## arx1 (Probable metalloprotease arx1) in Schizosaccharomyces pombe

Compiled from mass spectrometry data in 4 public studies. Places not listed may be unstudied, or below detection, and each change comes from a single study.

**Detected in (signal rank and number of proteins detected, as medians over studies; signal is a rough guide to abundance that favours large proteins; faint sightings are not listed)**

- cultured cells; no. 800 of 2400 (3 studies, 780 to 900)

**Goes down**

- thiamine (5 h, slp1 repression) vs 0 h — fission yeast p41-nmt1:slp1 cells grown in EMM — 1.6x (n=4)
- phosphate-free medium for 4 h vs before starvation — Schizosaccharomyces pombe whole-cell lysates — 1.4x
- phosphate-free medium for 8 h vs before starvation — Schizosaccharomyces pombe whole-cell lysates — 1.5x
- phosphate-free medium for 12 h vs before starvation — Schizosaccharomyces pombe whole-cell lysates — 1.6x
- phosphate-free medium for 24 h vs before starvation — Schizosaccharomyces pombe whole-cell lysates — 1.6x